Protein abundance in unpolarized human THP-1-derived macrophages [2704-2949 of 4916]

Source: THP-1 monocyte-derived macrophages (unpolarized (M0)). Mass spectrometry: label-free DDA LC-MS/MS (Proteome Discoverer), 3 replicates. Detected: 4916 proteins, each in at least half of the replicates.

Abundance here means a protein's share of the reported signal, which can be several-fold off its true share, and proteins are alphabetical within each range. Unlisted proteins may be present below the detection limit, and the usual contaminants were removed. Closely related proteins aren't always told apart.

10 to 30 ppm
Gene	Protein
AACS	Acetoacetyl-CoA synthetase
AASDHPPT	L-aminoadipate-semialdehyde dehydrogenase-phosphopantetheinyl transferase
ACTR10	Actin-related protein 10
ACTR1A	Alpha-centractin
ACYP2	Acylphosphatase-2
ADAM9	Disintegrin and metalloproteinase domain-containing protein 9
ADPRH	ADP-ribosylhydrolase ARH1
AGAP3	Arf-GAP with GTPase, ANK repeat and PH domain-containing protein 3
AGK	Acylglycerol kinase, mitochondrial
AGPAT2	1-acyl-sn-glycerol-3-phosphate acyltransferase beta
AHCTF1	Protein ELYS
ALDH1B1	Aldehyde dehydrogenase X, mitochondrial
ANKRD17	Ankyrin repeat domain-containing protein 17
APAF1	Apoptotic protease-activating factor 1
APIP	Methylthioribulose-1-phosphate dehydratase
APOOL	MICOS complex subunit MIC27
ARHGAP10	Rho GTPase-activating protein 10
ARMCX3	Armadillo repeat-containing X-linked protein 3
ATL2	Atlastin-2
ATP1B1	Sodium/potassium-transporting ATPase subunit beta-1
B3GAT3	Galactosylgalactosylxylosylprotein 3-beta-glucuronosyltransferase 3
BABAM1	BRISC and BRCA1-A complex member 1
BABAM2	BRISC and BRCA1-A complex member 2
BCKDHA	2-oxoisovalerate dehydrogenase subunit alpha, mitochondrial
BIRC6	Dual E2 ubiquitin-conjugating enzyme/E3 ubiquitin-protein ligase BIRC6
BST2	Bone marrow stromal antigen 2
BUD23	18S rRNA (guanine-N(7))-methyltransferase
BYSL	Bystin
C11orf54	Ester hydrolase C11orf54
CARD19	Caspase recruitment domain-containing protein 19
CASC3	Protein CASC3
CASP4	Caspase-4
CASP8	Caspase-8
CBX8	Chromobox protein homolog 8
CCDC124	Coiled-coil domain-containing protein 124
CCDC43	Coiled-coil domain-containing protein 43
CCDC93	Coiled-coil domain-containing protein 93
CCNK	Cyclin-K
CCPG1	Cell cycle progression protein 1
CD99	CD99 antigen
CDC123	Translation initiation factor eIF2 assembly protein
CDC23	Cell division cycle protein 23 homolog
CHMP1B	Charged multivesicular body protein 1b
CHSY1	Chondroitin sulfate synthase 1
COA6	Cytochrome c oxidase assembly factor 6 homolog
COG2	Conserved oligomeric Golgi complex subunit 2
COMMD5	COMM domain-containing protein 5
CPNE8	Copine-8
CTBP2	C-terminal-binding protein 2
CTCF	Transcriptional repressor CTCF
CTNND1	Catenin delta-1
CWC15	Spliceosome-associated protein CWC15 homolog
CXorf38	Uncharacterized protein CXorf38
CYP1B1	Cytochrome P450 1B1
DAB2	Disabled homolog 2
DCTPP1	dCTP pyrophosphatase 1
DDI2	Protein DDI1 homolog 2
DDX52	Probable ATP-dependent RNA helicase DDX52
DENND10	DENN domain-containing protein 10
DNAJB12	DnaJ homolog subfamily B member 12
DNAJC10	DnaJ homolog subfamily C member 10
DOHH	Deoxyhypusine hydroxylase
EBP	3-beta-hydroxysteroid-Delta(8),Delta(7)-isomerase
ECD	Protein ecdysoneless homolog
ECM1	Extracellular matrix protein 1
EDEM3	ER degradation-enhancing alpha-mannosidase-like protein 3
EEF1E1	Eukaryotic translation elongation factor 1 epsilon-1
EIF4EBP1	Eukaryotic translation initiation factor 4E-binding protein 1
ELOA	Elongin-A
EMC2	ER membrane protein complex subunit 2
EMC7	Endoplasmic reticulum membrane protein complex subunit 7
ENY2	Transcription and mRNA export factor ENY2
EXOC3	Exocyst complex component 3
EXOSC1	Exosome complex component CSL4
EXOSC6	Exosome complex component MTR3
FADD	FAS-associated death domain protein
FAM177A1	Protein FAM177A1
FAM91A1	Protein FAM91A1
FBXO3	F-box only protein 3
FCHO2	F-BAR domain only protein 2
FGD3	FYVE, RhoGEF and PH domain-containing protein 3
FGR	Tyrosine-protein kinase Fgr
FIS1	Mitochondrial fission 1 protein
FN3KRP	Ketosamine-3-kinase
FNBP1	Formin-binding protein 1
FOXK1	Forkhead box protein K1
GABARAPL2	Gamma-aminobutyric acid receptor-associated protein-like 2
GABPA	GA-binding protein alpha chain
GALT	Galactose-1-phosphate uridylyltransferase
GBP4	Guanylate-binding protein 4
GGA1	ADP-ribosylation factor-binding protein GGA1
GGACT	Gamma-glutamylaminecyclotransferase
GIMAP8	GTPase IMAP family member 8
GMEB1	Glucocorticoid modulatory element-binding protein 1
GOLT1B	Vesicle transport protein GOT1B
GPAA1	GPI-anchor transamidase component GPAA1
GPNMB	Transmembrane glycoprotein NMB
GSK3A	Glycogen synthase kinase-3 alpha
GTF2B	Transcription initiation factor IIB
GTF2F2	General transcription factor IIF subunit 2
GUK1	Guanylate kinase
IDO1	Indoleamine 2,3-dioxygenase 1
IFIH1	Interferon-induced helicase C domain-containing protein 1
IL1RN	Interleukin-1 receptor antagonist protein
ITGA6	Integrin alpha-6
KANK1	KN motif and ankyrin repeat domain-containing protein 1
KGD4	Alpha-ketoglutarate dehydrogenase component 4
LAIR1	Leukocyte-associated immunoglobulin-like receptor 1
LGALS8	Galectin-8
LPL	Lipoprotein lipase
LPXN	Leupaxin
LRRC40	Leucine-rich repeat-containing protein 40
LRRC8A	Volume-regulated anion channel subunit LRRC8A
LTN1	E3 ubiquitin-protein ligase listerin
MAD2L1	Mitotic spindle assembly checkpoint protein MAD2A
MAN2A1	Alpha-mannosidase 2
MAP7D1	MAP7 domain-containing protein 1
MARK2	Serine/threonine-protein kinase MARK2
MFSD1	Lysosomal dipeptide transporter MFSD1
MFSD2A	Sodium-dependent lysophosphatidylcholine symporter 1
MMAB	Corrinoid adenosyltransferase MMAB
MOB4	MOB-like protein phocein
MORC2	ATPase MORC2
MPG	DNA-3-methyladenine glycosylase
MPI	Mannose-6-phosphate isomerase
MRPL17	Large ribosomal subunit protein bL17m
MRPL28	Large ribosomal subunit protein bL28m
MRPL53	Large ribosomal subunit protein mL53
MRPL58	Large ribosomal subunit protein mL62
MRPL9	Large ribosomal subunit protein bL9m
MRPS22	Small ribosomal subunit protein mS22
MRPS23	Small ribosomal subunit protein mS23
MRPS9	Small ribosomal subunit protein uS9m
MRRF	Ribosome-recycling factor, mitochondrial
MSTO1	Protein misato homolog 1
MT-ND4	NADH-ubiquinone oxidoreductase chain 4
MTMR6	Phosphatidylinositol-3,5-bisphosphate 3-phosphatase MTMR6
MTSS1	Protein MTSS 1
MTX1	Metaxin-1
MX2	Interferon-induced GTP-binding protein Mx2
MYADM	Myeloid-associated differentiation marker
MYEF2	Myelin expression factor 2
NADK2	NAD kinase 2, mitochondrial
NCKIPSD	NCK-interacting protein with SH3 domain
NDUFB5	NADH dehydrogenase [ubiquinone] 1 beta subcomplex subunit 5, mitochondrial
NDUFS6	NADH dehydrogenase [ubiquinone] iron-sulfur protein 6, mitochondrial
NDUFS7	NADH dehydrogenase [ubiquinone] iron-sulfur protein 7, mitochondrial
NHERF1	Na(+)/H(+) exchange regulatory cofactor NHE-RF1
NKRF	NF-kappa-B-repressing factor
NOC3L	Nucleolar complex protein 3 homolog
NQO2	Ribosyldihydronicotinamide dehydrogenase [quinone]
NR3C1	Glucocorticoid receptor
NTPCR	Cancer-related nucleoside-triphosphatase
NUP188	Nucleoporin NUP188
PCCB	Propionyl-CoA carboxylase beta chain, mitochondrial
PDHX	Pyruvate dehydrogenase protein X component, mitochondrial
PFKFB4	6-phosphofructo-2-kinase/fructose-2,6-bisphosphatase 4
PGM1	Phosphoglucomutase-1
PHC2	Polyhomeotic-like protein 2
PI4KA	Phosphatidylinositol 4-kinase alpha
PIH1D1	PIH1 domain-containing protein 1
PIK3R4	Phosphoinositide 3-kinase regulatory subunit 4
PLEKHF2	Pleckstrin homology domain-containing family F member 2
POGZ	Pogo transposable element with ZNF domain
POLD2	DNA polymerase delta subunit 2
PPAN	Suppressor of SWI4 1 homolog
PPM1A	Protein phosphatase 1A
PPP1CC	Serine/threonine-protein phosphatase PP1-gamma catalytic subunit
PPP2R5C	Serine/threonine-protein phosphatase 2A 56 kDa regulatory subunit gamma isoform
PPP4C	Serine/threonine-protein phosphatase 4 catalytic subunit
PSTPIP2	Proline-serine-threonine phosphatase-interacting protein 2
PWP2	Periodic tryptophan protein 2 homolog
QRICH1	Transcriptional regulator QRICH1
RAB44	Ras-related protein Rab-44
RAB9A	Ras-related protein Rab-9A
RABGGTB	Geranylgeranyl transferase type-2 subunit beta
RANBP10	Ran-binding protein 10
RB1	Retinoblastoma-associated protein
RBM10	RNA-binding protein 10
RBM47	RNA-binding protein 47
RBMS1	RNA-binding motif, single-stranded-interacting protein 1
RHBDF2	Inactive rhomboid protein 2
RMDN1	Regulator of microtubule dynamics protein 1
RPRD2	Regulation of nuclear pre-mRNA domain-containing protein 2
RSRC2	Arginine/serine-rich coiled-coil protein 2
SCARB1	Scavenger receptor class B member 1
SIGMAR1	Sigma non-opioid intracellular receptor 1
SIPA1	Signal-induced proliferation-associated protein 1
SKIC2	Superkiller complex protein 2
SLC12A6	Solute carrier family 12 member 6
SLC12A9	Solute carrier family 12 member 9
SLC33A1	Acetyl-coenzyme A transporter 1
SLC43A3	Equilibrative nucleobase transporter 1
SLC4A1AP	Kanadaptin
SLC7A1	High affinity cationic amino acid transporter 1
SNAPIN	SNARE-associated protein Snapin
SNF8	Vacuolar-sorting protein SNF8
SRA1	Steroid receptor RNA activator 1
STK24	Serine/threonine-protein kinase 24
STK38L	Serine/threonine-protein kinase 38-like
STX17	Syntaxin-17
STX3	Syntaxin-3
SYAP1	Synapse-associated protein 1
TANK	TRAF family member-associated NF-kappa-B activator
TBCD	Tubulin-specific chaperone D
THBS1	Thrombospondin-1
THYN1	Thymocyte nuclear protein 1
TIMMDC1	Complex I assembly factor TIMMDC1, mitochondrial
TKFC	Triokinase/FMN cyclase
TMEM167A	Protein kish-A
TMEM70	Transmembrane protein 70, mitochondrial
TMT1A	Thiol S-methyltransferase TMT1A
TOP2A	DNA topoisomerase 2-alpha
TOR1A	Torsin-1A
TP53I3	Quinone oxidoreductase PIG3
TRAF1	TNF receptor-associated factor 1
TRAF3IP3	TRAF3-interacting JNK-activating modulator
TRAM1	Translocating chain-associated membrane protein 1
TRIP11	Thyroid receptor-interacting protein 11
TRIP13	Pachytene checkpoint protein 2 homolog
TRMT1	tRNA (guanine(26)-N(2))-dimethyltransferase
TRMT2A	tRNA (uracil-5-)-methyltransferase homolog A
TSPYL5	Testis-specific Y-encoded-like protein 5
TST	Thiosulfate sulfurtransferase
TUT7	Terminal uridylyltransferase 7
TYK2	Non-receptor tyrosine-protein kinase TYK2
UBAP2	Ubiquitin-associated protein 2
UBE2R2	Ubiquitin-conjugating enzyme E2 R2
UBE4A	Ubiquitin conjugation factor E4 A
UBQLN2	Ubiquilin-2
UBXN4	UBX domain-containing protein 4
VAPB	Vesicle-associated membrane protein-associated protein B/C
VHL	von Hippel-Lindau disease tumor suppressor
VPS18	Vacuolar protein sorting-associated protein 18 homolog
VPS37B	Vacuolar protein sorting-associated protein 37B
WASHC4	WASH complex subunit 4
WDR18	WD repeat-containing protein 18
WDR33	pre-mRNA 3' end processing protein WDR33
WTAP	Pre-mRNA-splicing regulator WTAP
YME1L1	ATP-dependent zinc metalloprotease YME1L1
YTHDF1	YTH domain-containing family protein 1
YY1	Transcriptional repressor protein YY1
ZDHHC3	Palmitoyltransferase ZDHHC3
ZFP91	E3 ubiquitin-protein ligase ZFP91
ZFYVE16	Zinc finger FYVE domain-containing protein 16
ZNF592	Zinc finger protein 592